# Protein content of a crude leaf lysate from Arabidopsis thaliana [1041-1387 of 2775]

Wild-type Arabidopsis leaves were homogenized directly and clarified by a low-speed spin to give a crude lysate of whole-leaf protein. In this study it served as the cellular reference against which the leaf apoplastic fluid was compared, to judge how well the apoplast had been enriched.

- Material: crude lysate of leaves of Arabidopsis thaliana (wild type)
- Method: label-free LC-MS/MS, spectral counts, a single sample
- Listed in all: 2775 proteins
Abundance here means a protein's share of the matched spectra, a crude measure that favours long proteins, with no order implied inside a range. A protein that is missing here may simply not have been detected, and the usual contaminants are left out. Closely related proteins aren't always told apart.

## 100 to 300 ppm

| Symbol | Accession | Name |
| --- | --- | --- |
| AARE | Q84LM4 | Acylamino-acid-releasing enzyme |
| ABCE2 | Q8LPJ4 | ABC transporter E family member 2 |
| ABCI7 | Q9LQK7 | Protein ABCI7, chloroplastic |
| ABCI8 | Q9ZS97 | Iron-sulfur cluster assembly SufBD family protein ABCI8, chloroplastic |
| ACX3 | P0CZ23 | Acyl-coenzyme A oxidase 3, peroxisomal |
| AGAL3 | Q8VXZ7 | Alpha-galactosidase 3 |
| AIR12 | Q94BT2 | Auxin-induced in root cultures protein 12 |
| AKR4C10 | Q84TF0 | Aldo-keto reductase family 4 member C10 |
| AKR4C8 | O80944 | Aldo-keto reductase family 4 member C8 |
| ALDH6B2 | Q0WM29 | Methylmalonate-semialdehyde dehydrogenase [acylating], mitochondrial |
| AMC4 | O64517 | Metacaspase-4 |
| AOC4 | Q93ZC5 | Allene oxide cyclase 4, chloroplastic |
| APG3 | Q8RX79 | Peptide chain release factor APG3, chloroplastic |
| APK1 | Q43295 | Adenylyl-sulfate kinase 1, chloroplastic |
| APL3 | P55231 | Glucose-1-phosphate adenylyltransferase large subunit 3, chloroplastic |
| APS4 | Q9S7D8 | ATP sulfurylase 4, chloroplastic |
| ARD3 | Q8W108 | Acireductone dioxygenase 3 |
| ASA1 | P32068 | Anthranilate synthase alpha subunit 1, chloroplastic |
| ASD1 | Q9SG80 | Alpha-L-arabinofuranosidase 1 |
| AT1G03220.1 | AT1G03220.1 | secreted aspartic protease 2 |
| At1g06650 | Q8H1S4 | 1-aminocyclopropane-1-carboxylate oxidase homolog 3 |
| At1g07440 | P0DKI3 | Tropinone reductase homolog At1g07440 |
| At1g08110 | Q8H0V3 | Lactoylglutathione lyase |
| At1g11930 | AT1G11930 | Pyridoxal phosphate homeostasis protein |
| At1g12090 | AT1G12090 | extensin-like protein |
| At1g12800 | AT1G12800 | S1 domain-containing RBP |
| At1g16350 | Q9SA34 | Inosine-5'-monophosphate dehydrogenase 2 |
| AT1G20225.1 | AT1G20225.1 |  |
| At1g21065 | AT1G21065 | Uncharacterized protein At1g21065 |
| At1g21350 | AT1G21350 | At1g21350 |
| At1g21670 | AT1G21670 | (thale cress) hypothetical protein |
| At1g22430 | Q9SK86 | Alcohol dehydrogenase-like 1 |
| At1g30230 | P48006 | Elongation factor 1-delta 1 |
| At1g31160 | AT1G31160 | HISTIDINE TRIAD NUCLEOTIDE-BINDING 2 |
| At1g33590 | AT1G33590 | Leucine-rich repeat (LRR) family protein |
| At1g36280 | AT1G36280 | Adenylosuccinate lyase |
| At1g43560 | Q8L7S9 | Thioredoxin Y2, chloroplastic |
| At1g44820 | AT1G44820 | At1g44820 |
| At1g49750 | AT1G49750 | At1g49750 |
| At1g52730 | AT1G52730 | Serine-threonine kinase receptor-associated protein |
| At1g54220 | Q5M729 | Dihydrolipoyllysine-residue acetyltransferase component 3 of pyruvate dehydrogenase complex, mitochondrial |
| At1g54780 | Q9ZVL6 | UPF0603 protein At1g54780, chloroplastic |
| At1g58270 | AT1G58270 | Expressed protein |
| At1g60420 | O80763 | Probable nucleoredoxin 1 |
| At1g62640 | P49243 | Beta-ketoacyl-[acyl-carrier-protein] synthase III, chloroplastic |
| At1g63660 | AT1G63660 | GMP synthase [glutamine-hydrolyzing] |
| At1g66130 | AT1G66130 | NAD(P)-binding Rossmann-fold superfamily protein |
| AT1G71920.6 | AT1G71920.6 | HISTIDINE BIOSYNTHESIS 6B |
| At1g72550 | Q9SGE9 | Phenylalanine--tRNA ligase beta subunit, cytoplasmic |
| At1g76140 | AT1G76140 | Prolyl endopeptidase |
| At1g76160 | AT1G76160 | SKU5 similar 5 |
| AT2G04039.1 | AT2G04039.1 |  |
| At2g17340 | Q949P3 | Damage-control phosphatase At2g17340 |
| At2g21385 | AT2G21385 | unknown protein. |
| At2g25970 | AT2G25970 | K Homology domain-containing protein |
| AT2G26740.1 | AT2G26740.1 | soluble epoxide hydrolase |
| At2g29340 | F4IKM1 | Tropinone reductase homolog At2g29340 |
| At2g30695 | AT2G30695 | peptidylprolyl isomerase |
| At2g33590 | AT2G33590 | CCR(Cinnamoyl coA:NADP oxidoreductase)-like 1 |
| At2g35450 | AT2G35450 | Uncharacterized protein At2g35450 |
| At2g35830 | AT2G35830 | AT2G35830 protein |
| At2g37690 | AT2G37690 | phosphoribosylaminoimidazole carboxylase |
| At2g39080 | AT2G39080 | EMBRYO DEFECTIVE 2799 |
| At2g40600 | AT2G40600 | Appr-1-p processing enzyme family protein |
| At2g42690 | Q9SJI7 | Phospholipase A1-IIdelta |
| At2g45300 | P05466 | 3-phosphoshikimate 1-carboxyvinyltransferase, chloroplastic |
| At3g11400 | AT3G11400 | eukaryotic translation initiation factor 3G1 |
| At3g12390 | Q9LHG9 | Nascent polypeptide-associated complex subunit alpha-like protein 1 |
| At3g17940 | AT3G17940 | Aldose 1-epimerase |
| At3g18860 | AT3G18860 | Transducin family protein / WD-40 repeat family protein |
| AT3G23570.2 | AT3G23570.2 |  |
| AT3G24420.1 | AT3G24420.1 |  |
| At3g28270 | Q9LHD9 | UPF0496 protein At3g28270 |
| At3g47560 | AT3G47560 | Alpha/beta-Hydrolases superfamily protein |
| At3g51000 | AT3G51000 | soluble epoxide hydrolase |
| At3g53560 | AT3G53560 | Uncharacterized protein |
| At3g59980 | AT3G59980 | (thale cress) hypothetical protein |
| At3g60440 | AT3G60440 | Phosphoglycerate mutase family protein |
| AT3G61540.1 | AT3G61540.1 | prolyl aminopeptidase 2 |
| AT3G63160.1 | AT3G63160.1 | outer envelope protein 7.2, outer envelope protein 6 |
| At4g02340 | AT4G02340 | soluble epoxide hydrolase |
| At4g03200 | AT4G03200 | Uncharacterized protein At4g03200 |
| At4g09040 | AT4G09040 | Uncharacterized protein AT4g09040 |
| At4g10300 | AT4G10300 | (S)-ureidoglycine aminohydrolase cupin domain-containing protein |
| At4g15545 | Q93W28 | Uncharacterized protein At4g15545 |
| AT4G16060.1 | AT4G16060.1 |  |
| AT4G20760.2 | AT4G20760.2 |  |
| At4g22670 | Q93YR3 | FAM10 family protein At4g22670 |
| At4g28440 | O49453 | Uncharacterized protein At4g28440 |
| At4g28706 | AT4G28706 | PfkB-like carbohydrate kinase family protein |
| At4g31530 | AT4G31530 | Relaxation of qH |
| At4g36945 | AT4G36945 | PI-PLC X domain-containing protein At5g67130 |
| At4g37300 | AT4G37300 | maternal effect embryo arrest 59 |
| At4g37550 | AT4G37550 | Acetamidase/Formamidase family protein |
| At4g38225 | AT4G38225 | Glycerol kinase |
| AT4G38920.1 | AT4G38920.1 | vacuolar-type H(+)-ATPase C3 |
| At5g01650 | AT5G01650 | MIF/D-DT-like 2 |
| At5g10160 | AT5G10160 | 3-hydroxyacyl-[acyl-carrier-protein] dehydratase |
| At5g11330 | AT5G11330 | FAD-binding domain-containing protein |
| AT5G11720.1 | AT5G11720.1 | alpha-glucosidase |
| At5g13450 | Q96251 | ATP synthase subunit O, mitochondrial |
| At5g14910 | AT5G14910 | AT5g14910/F2G14_30 |
| At5g19440 | AT5G19440 | NAD-dependent epimerase/dehydratase domain-containing protein |
| At5g19510 | Q9SCX3 | Elongation factor 1-beta 2 |
| AT5G38530.1 | AT5G38530.1 | tryptophan synthase beta type 2 |
| At5g42850 | Q9FMN4 | Thioredoxin-like protein Clot |
| At5g44720 | AT5G44720 | (thale cress) hypothetical protein |
| At5g52970 | Q9LVV5 | Thylakoid lumenal 15.0 kDa protein 2, chloroplastic |
| At5g53140 | Q94AT1 | Probable protein phosphatase 2C 76 |
| At5g53850 | Q9FN41 | Probable bifunctional methylthioribulose-1-phosphate dehydratase/enolase-phosphatase E1 |
| AT5G56350.1 | AT5G56350.1 |  |
| At5g57330 | AT5G57330 | glucose-6-phosphate 1-epimerase |
| At5g58770 | Q56Y11 | Dehydrodolichyl diphosphate synthase 2 |
| At5g64380 | AT5G64380 | fructose-bisphosphatase |
| At5g66090 | AT5G66090 | Cell wall integrity/stress response component |
| AXS1 | Q9ZUY6 | UDP-D-apiose/UDP-D-xylose synthase 1 |
| BETAC-AD | O81742 | Beta-adaptin-like protein C |
| BFRUCT3 | Q43348 | Acid beta-fructofuranosidase 3, vacuolar |
| BGAL9 | Q9SCV3 | Beta-galactosidase 9 |
| BGLU42 | Q9FIW4 | Beta-glucosidase 42 |
| BSL2 | Q9SJF0 | Serine/threonine-protein phosphatase BSL2 |
| BXL7 | Q9SGZ5 | Probable beta-D-xylosidase 7 |
| CAS | Q9ZPY7 | Exportin-2 |
| CCD1 | O65572 | Carotenoid 9,10(9',10')-cleavage dioxygenase 1 |
| CCOAOMT1 | O49499 | Caffeoyl-CoA O-methyltransferase 1 |
| CCR1 | Q9S9N9 | Cinnamoyl-CoA reductase 1 |
| CHI1 | P41088 | Chalcone--flavanone isomerase 1 |
| CHLI2 | Q5XF33 | Magnesium-chelatase subunit ChlI-2, chloroplastic |
| CHLP | Q9CA67 | Geranylgeranyl diphosphate reductase, chloroplastic |
| CIP1 | F4JZY1 | COP1-interactive protein 1 |
| CLPP2 | Q9FN42 | ATP-dependent Clp protease proteolytic subunit 2, mitochondrial |
| CNX1 | P29402 | Calnexin homolog 1 |
| COX6B-1 | Q9S7L9 | Cytochrome c oxidase subunit 6b-1 |
| CP29A | Q43349 | 29 kDa ribonucleoprotein, chloroplastic |
| CP31B | Q9FGS0 | RNA-binding protein CP31B, chloroplastic |
| CPN10 | P34893 | 10 kDa chaperonin, mitochondrial |
| CPN60B2 | Q9LJE4 | Chaperonin 60 subunit beta 2, chloroplastic |
| CSP1 | O65639 | Cold shock protein 1 |
| CSY3 | Q9SJH7 | Citrate synthase 3, peroxisomal |
| CYCLASE1 | Q93V74 | Cyclase-like protein 1 |
| CYOP | Q949P2 | Probable cytosolic oligopeptidase A |
| CYP19-3 | Q38867 | Peptidyl-prolyl cis-trans isomerase CYP19-3 |
| CYS4 | Q84WT8 | Cysteine proteinase inhibitor 4 |
| DAAT | Q8L493 | D-amino-acid transaminase, chloroplastic |
| DAPB1 | O80574 | 4-hydroxy-tetrahydrodipicolinate reductase 1, chloroplastic |
| DDB1A | Q9M0V3 | DNA damage-binding protein 1a |
| DEGP8 | Q9LU10 | Protease Do-like 8, chloroplastic |
| DHAR2 | Q9FRL8 | Glutathione S-transferase DHAR2 |
| DIT1 | Q9LXV3 | Dicarboxylate transporter 1, chloroplastic |
| DJ1D | Q9M8R4 | Protein DJ-1 homolog D |
| DRP1A | P42697 | Phragmoplastin DRP1A |
| DSK2A | Q9SII9 | Ubiquitin domain-containing protein DSK2a |
| DXS | Q38854 | 1-deoxy-D-xylulose-5-phosphate synthase, chloroplastic |
| EIF4A3 | Q94A52 | Eukaryotic initiation factor 4A-III homolog |
| EMB2761 | F4IFC5 | Threonine--tRNA ligase, chloroplastic/mitochondrial 2 |
| ENODL19 | Q9STZ8 | Early nodulin-like protein 19 |
| FAH | Q8RW90 | Fumarylacetoacetase |
| FAP3 | Q9C8L2 | Fatty-acid-binding protein 3, chloroplastic |
| FKBP12 | Q8LGG0 | Peptidyl-prolyl cis-trans isomerase FKBP12 |
| FPS2 | Q43315 | Farnesyl pyrophosphate synthase 2 |
| FQR1 | Q9LSQ5 | NAD(P)H dehydrogenase (quinone) FQR1 |
| FSD2 | Q9LU64 | Superoxide dismutase [Fe] 2, chloroplastic |
| FTRA1 | Q9FHL4 | Ferredoxin-thioredoxin reductase subunit A1, chloroplastic |
| FTSH2 | O80860 | ATP-dependent zinc metalloprotease FTSH 2, chloroplastic |
| FTSH5 | Q9FH02 | ATP-dependent zinc metalloprotease FTSH 5, chloroplastic |
| FTSZ1 | Q42545 | Cell division protein FtsZ homolog 1, chloroplastic |
| GAMMACA2 | Q9C6B3 | Gamma carbonic anhydrase 2, mitochondrial |
| GAMMACAL1 | Q9FMV1 | Gamma carbonic anhydrase-like 1, mitochondrial |
| GDI2 | O24653 | Guanosine nucleotide diphosphate dissociation inhibitor 2 |
| GDPDL4 | Q9FJ62 | Glycerophosphodiester phosphodiesterase GDPDL4 |
| GER2 | Q9LMU0 | Putative GDP-L-fucose synthase 2 |
| GET3B | A1L4Y1 | ATPase GET3B |
| GLB1 | Q9ZST4 | Nitrogen regulatory protein P-II homolog |
| GLP1 | P94040 | Germin-like protein subfamily 3 member 1 |
| GLU2 | Q9T0P4 | Ferredoxin-dependent glutamate synthase 2, chloroplastic |
| GLX2-2 | O24496 | Hydroxyacylglutathione hydrolase cytoplasmic |
| GLX2-4 | Q8LDW8 | Probable hydroxyacylglutathione hydrolase 2, chloroplastic |
| GNAT8 | Q9ZV06 | GCN5-related N-acetyltransferase 8 |
| GRF7 | Q96300 | 14-3-3-like protein GF14 nu |
| GRXC5 | Q8GWS0 | Glutaredoxin-C5, chloroplastic |
| GRXS15 | Q8LBK6 | Monothiol glutaredoxin-S15, mitochondrial |
| GSDA | Q94BU8 | Guanosine deaminase |
| GSTF7 | Q9SRY5 | Glutathione S-transferase F7 |
| GSTU16 | Q9XIF8 | Glutathione S-transferase U16 |
| HCF173 | Q8W4D6 | Protein HIGH CHLOROPHYLL FLUORESCENCE PHENOTYPE 173, chloroplastic |
| HHL1 | Q8LDL0 | Protein HHL1, chloroplastic |
| HINT1 | Q8GUN2 | Adenylylsulfatase HINT1 |
| HISN1A | Q9S762 | ATP phosphoribosyltransferase 1, chloroplastic |
| HISN2 | O82768 | Histidine biosynthesis bifunctional protein hisIE, chloroplastic |
| HO1 | O48782 | Heme oxygenase 1, chloroplastic |
| HOP1 | Q9LNB6 | Hsp70-Hsp90 organizing protein 1 |
| HSK | Q8L7R2 | Homoserine kinase |
| HSP70-17 | F4JMJ1 | Heat shock 70 kDa protein 17 |
| HXK1 | Q42525 | Hexokinase-1 |
| ILL4 | O04373 | IAA-amino acid hydrolase ILR1-like 4 |
| IMDH2 | P93832 | 3-isopropylmalate dehydrogenase 2, chloroplastic |
| ISA1 | O04196 | Isoamylase 1, chloroplastic |
| ISPD | P69834 | 2-C-methyl-D-erythritol 4-phosphate cytidylyltransferase, chloroplastic |
| ISPF | Q9CAK8 | 2-C-methyl-D-erythritol 2,4-cyclodiphosphate synthase, chloroplastic |
| ISS1 | Q9C969 | Aromatic aminotransferase ISS1 |
| JAL5 | Q9ZU23 | Jacalin-related lectin 5 |
| KAB1 | O23016 | Probable voltage-gated potassium channel subunit beta |
| KEA1 | Q9ZTZ7 | K(+) efflux antiporter 1, chloroplastic |
| KPNB1 | Q9FJD4 | Importin subunit beta-1 |
| LACS4 | Q9T0A0 | Long chain acyl-CoA synthetase 4 |
| LGALDH | O81884 | L-galactose dehydrogenase |
| LHCA1 | Q01667 | Chlorophyll a-b binding protein 6, chloroplastic |
| LSF1 | F4J117 | Phosphoglucan phosphatase LSF1, chloroplastic |
| LTA3 | Q0WQF7 | Dihydrolipoyllysine-residue acetyltransferase component 1 of pyruvate dehydrogenase complex, mitochondrial |
| LTPG1 | Q9C7F7 | Non-specific lipid transfer protein GPI-anchored 1 |
| MBP1 | Q9SAV0 | Myrosinase-binding protein 1 |
| MCCA | Q42523 | Methylcrotonoyl-CoA carboxylase subunit alpha, mitochondrial |
| ML3 | Q9FF98 | MD-2-related lipid-recognition protein 3 |
| MPK4 | Q39024 | Mitogen-activated protein kinase 4 |
| MTN1 | Q9T0I8 | 5'-methylthioadenosine nucleosidase |
| MUR1 | P93031 | GDP-mannose 4,6 dehydratase 2 |
| MVD1 | O23722 | Diphosphomevalonate decarboxylase MVD1, peroxisomal |
| MVP1 | Q7XA74 | Inactive GDSL esterase/lipase-like protein 25 |
| NAPRT2 | Q84WV8 | Nicotinate phosphoribosyltransferase 2 |
| NCA1 | Q9M2V1 | Protein NCA1 |
| ndhJ | P56754 | NAD(P)H-quinone oxidoreductase subunit J, chloroplastic |
| NEET | Q9FLI7 | CDGSH iron-sulfur domain-containing protein NEET |
| NIFS1 | O49543 | Cysteine desulfurase, mitochondrial |
| NMT3 | Q9C6B9 | Phosphoethanolamine N-methyltransferase 3 |
| NQR | Q9LK88 | NADPH:quinone oxidoreductase |
| NRP1 | Q9ZQ80 | Nodulin-related protein 1 |
| NTF2A | Q9FZK4 | Nuclear transport factor 2A |
| NTF2B | Q9C7F5 | Nuclear transport factor 2B |
| OASC | Q43725 | Cysteine synthase, mitochondrial |
| OEP161 | Q9ZV24 | Outer envelope pore protein 16-1, chloroplastic |
| OSCA3.1 | Q9C8G5 | Hyperosmolality-gated Ca2+ permeable channel 3.1 |
| OTU2 | Q9LPT6 | OVARIAN TUMOR DOMAIN-containing deubiquitinating enzyme 2 |
| OVA1 | Q9M2T9 | Methionine--tRNA ligase, chloroplastic/mitochondrial |
| OVA4 | Q8RXE9 | Tryptophan--tRNA ligase, chloroplastic/mitochondrial |
| PAB2 | P42731 | Polyadenylate-binding protein 2 |
| PAP2 | Q9LMG7 | Probable inactive purple acid phosphatase 2 |
| PAPP5 | Q84XU2 | Serine/threonine-protein phosphatase 5 |
| PATL4 | Q94C59 | Patellin-4 |
| PBB1 | O23710 | Proteasome subunit beta type-7-A |
| PCK1 | Q9T074 | Phosphoenolpyruvate carboxykinase (ATP) 1 |
| PCNA2 | Q9ZW35 | Proliferating cell nuclear antigen 2 |
| PDX2 | Q8LAD0 | Probable pyridoxal 5'-phosphate synthase subunit PDX2 |
| PFK1 | Q9M0F9 | ATP-dependent 6-phosphofructokinase 1 |
| PFK7 | Q9C5J7 | ATP-dependent 6-phosphofructokinase 7 |
| PHB3 | O04331 | Prohibitin-3, mitochondrial |
| PHOS32 | Q8VYN9 | Universal stress protein PHOS32 |
| PHOT2 | P93025 | Phototropin-2 |
| PIP2-1 | P43286 | Aquaporin PIP2-1 |
| PME18 | Q1JPL7 | Pectinesterase/pectinesterase inhibitor 18 |
| PP2AA1 | Q38845 | Serine/threonine-protein phosphatase 2A 65 kDa regulatory subunit A alpha isoform |
| PPA2 | P21216 | Soluble inorganic pyrophosphatase 2 |
| PPD5 | P82715 | PsbP domain-containing protein 5, chloroplastic |
| PRF1 | Q42449 | Profilin-1 |
| PRFB1 | Q9LVY0 | Peptide chain release factor PrfB1, chloroplastic |
| PRP39-1 | Q93ZR3 | Pre-mRNA-processing factor 39-1 |
| PSA3 | Q9M3C6 | Photosystem I assembly factor PSA3, chloroplastic |
| PSAE2 | Q9S714 | Photosystem I reaction center subunit IV B, chloroplastic |
| PSAG | Q9S7N7 | Photosystem I reaction center subunit V, chloroplastic |
| PSAH2 | Q9SUI6 | Photosystem I reaction center subunit VI-2, chloroplastic |
| PSB27-1 | Q9LR64 | Photosystem II repair protein PSB27-H1, chloroplastic |
| PSBR | P27202 | Photosystem II 10 kDa polypeptide, chloroplastic |
| PSBS | Q9XF91 | Photosystem II 22 kDa protein, chloroplastic |
| PTAC5 | A1A6M1 | Protein disulfide isomerase pTAC5, chloroplastic |
| PUR2 | P52420 | Phosphoribosylamine--glycine ligase, chloroplastic |
| PXG3 | O22788 | Probable peroxygenase 3 |
| PYR4 | O04904 | Dihydroorotase, mitochondrial |
| QPT | Q9ZU32 | Nicotinate-nucleotide pyrophosphorylase [carboxylating], chloroplastic |
| RABA1B | Q39222 | Ras-related protein RABA1b |
| RABG3F | Q9LS94 | Ras-related protein RABG3f |
| RABH1B | O80501 | Ras-related protein RABH1b |
| RAD23D | Q84L30 | Ubiquitin receptor RAD23d |
| RANBP1B | Q8RWG8 | Ran-binding protein 1 homolog b |
| RBP45B | Q9SAB3 | Polyadenylate-binding protein RBP45B |
| RBP45C | Q93W34 | Polyadenylate-binding protein RBP45C |
| RGP5 | Q9FFD2 | Probable UDP-arabinopyranose mutase 5 |
| RIBA3 | Q9FN89 | Monofunctional riboflavin biosynthesis protein RIBA 3, chloroplastic |
| RNJ | Q84W56 | Ribonuclease J |
| RPL10AA | Q8VZB9 | Large ribosomal subunit protein uL1z |
| RPL10AB | P59230 | Large ribosomal subunit protein uL1y |
| RPL24A | Q42347 | Large ribosomal subunit protein eL24z |
| RPL26A | P51414 | Large ribosomal subunit protein uL24z |
| RPL34B | Q9FE65 | Large ribosomal subunit protein eL34y |
| RPL37AC | Q8RXU5 | Large ribosomal subunit protein eL43y |
| RPL4D | P49691 | Large ribosomal subunit protein uL4y |
| RPL6A | Q9FZ76 | Large ribosomal subunit protein eL6z |
| RPP1A | Q8LCW9 | Large ribosomal subunit protein P1w |
| RPP2A | P51407 | Large ribosomal subunit protein P2z |
| RPP3B | Q9LVC9 | Large ribosomal subunit protein P3y |
| RPS10 | Q9LK61 | Small ribosomal subunit protein uS10c |
| RPS10B | Q9FFS8 | Small ribosomal subunit protein eS10y |
| rps11 | P56802 | Small ribosomal subunit protein uS11c |
| RPS16C | Q42340 | Small ribosomal subunit protein uS9x |
| RPS19C | Q9FNP8 | Small ribosomal subunit protein eS19x |
| RPS23A | Q9SF35 | Small ribosomal subunit protein uS12z |
| RPS24A | Q9SS17 | Small ribosomal subunit protein eS24z |
| RPS25B | Q9SIK2 | Small ribosomal subunit protein eS25y |
| RPS26C | Q9LYK9 | Small ribosomal subunit protein eS26x |
| RPS28A | Q9SR73 | Small ribosomal subunit protein eS28z/eS28y |
| RPS6 | Q8VY91 | Small ribosomal subunit protein bS6c |
| RPS7A | Q9C514 | Small ribosomal subunit protein eS7z |
| SAR1B | Q01474 | Small COPII coat GTPase SAR1B |
| SBT4.1 | F4IG09 | Subtilisin-like protease SBT4.1 |
| SCPL26 | Q9ZQQ0 | Serine carboxypeptidase-like 26 |
| SDH1-1 | O82663 | Succinate dehydrogenase [ubiquinone] flavoprotein subunit 1, mitochondrial |
| SEC13A | Q9SRI1 | Protein transport protein SEC13 homolog A |
| SEC23F | Q8VXX0 | Protein transport protein SEC23 F |
| SEC24A | Q9SFU0 | Protein transport protein SEC24 A |
| SG1 | Q9LS48 | protein SLOW GREEN 1, chloroplastic |
| SGT1B | Q9SUT5 | Protein SGT1 homolog B |
| SKL1 | Q9LW20 | Probable inactive shikimate kinase like 1, chloroplastic |
| SOT16 | Q9C9D0 | Cytosolic sulfotransferase 16 |
| SOT17 | Q9FZ80 | Cytosolic sulfotransferase 17 |
| SPS2 | Q76FS5 | Solanesyl diphosphate synthase 2, chloroplastic |
| SPS4 | F4JLK2 | Sucrose-phosphate synthase 4 |
| SYCO | F4IPY2 | Cysteine--tRNA ligase, chloroplastic/mitochondrial |
| TH1 | Q5M731 | Thiamine biosynthetic bifunctional enzyme TH1, chloroplastic |
| TIF3A1 | Q9LD55 | Eukaryotic translation initiation factor 3 subunit A |
| TIF3E1 | Q9C5Z3 | Eukaryotic translation initiation factor 3 subunit E |
| TIF3I1 | Q38884 | Eukaryotic translation initiation factor 3 subunit I |
| TIL | Q9FGT8 | Temperature-induced lipocalin-1 |
| TIR | Q9SSN3 | Toll/interleukin-1 receptor-like protein |
| TPT | Q9ZSR7 | Triose phosphate/phosphate translocator TPT, chloroplastic |
| TUBB8 | P29516 | Tubulin beta-8 chain |
| TWN2 | P93736 | Valine--tRNA ligase, mitochondrial 1 |
| UBP14 | Q8L6Y1 | Ubiquitin carboxyl-terminal hydrolase 14 |
| UBP6 | Q949Y0 | Ubiquitin carboxyl-terminal hydrolase 6 |
| UGE1 | Q42605 | Bifunctional UDP-glucose 4-epimerase and UDP-xylose 4-epimerase 1 |
| UGT71B1 | Q9LSY9 | UDP-glycosyltransferase 71B1 |
| UGT71C4 | Q9LML6 | Flavonol 3-O-glucosyltransferase UGT71C4 |
| UGT74B1 | O48676 | UDP-glycosyltransferase 74B1 |
| UGT74C1 | Q9SKC1 | UDP-glycosyltransferase 74C1 |
| UGT75C1 | Q0WW21 | UDP-glycosyltransferase 75C1 |
| UGT75D1 | O23406 | UDP-glycosyltransferase 75D1 |
| VDAC1 | Q9SRH5 | Mitochondrial outer membrane protein porin 1 |
| VHA-d1 | Q9LJI5 | V-type proton ATPase subunit d1 |
| VHA-F | Q9ZQX4 | V-type proton ATPase subunit F |
| VHA-G2 | O82629 | V-type proton ATPase subunit G2 |
| VIP1 | F4J8C6 | Inositol hexakisphosphate and diphosphoinositol-pentakisphosphate kinase VIP1 |
| VLN4 | O65570 | Villin-4 |
| VSP2 | O82122 | Vegetative storage protein 2 |
| VSR4 | Q56ZQ3 | Vacuolar-sorting receptor 4 |
| VTC4 | Q9M8S8 | Inositol-phosphate phosphatase |
| VTE3 | Q9LY74 | 2-methyl-6-phytyl-1,4-hydroquinone methyltransferase, chloroplastic |
| WLIM1 | Q94JX5 | LIM domain-containing protein WLIM1 |
| XK1 | Q8L794 | D-ribulose kinase |
| XTH6 | Q8LF99 | Probable xyloglucan endotransglucosylase/hydrolase protein 6 |
| YCF54 | Q9LVM3 | Protein YCF54, chloroplastic |